## Macaca fascicularis GMFB Glia maturation factor [A0A2K5W225]

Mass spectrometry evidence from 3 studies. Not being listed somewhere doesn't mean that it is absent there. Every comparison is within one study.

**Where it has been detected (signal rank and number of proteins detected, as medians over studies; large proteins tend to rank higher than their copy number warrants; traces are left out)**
- spinal cord | no. 1300 of 5200 (1 study)
- cerebral cortex | no. 1400 of 5300 (1 study)
- liver | no. 1800 of 4300 (1 study)

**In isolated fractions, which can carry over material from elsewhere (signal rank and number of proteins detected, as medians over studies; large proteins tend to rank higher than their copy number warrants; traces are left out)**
- cerebral cortex, synaptosomes | no. 430 of 7900 (1 study)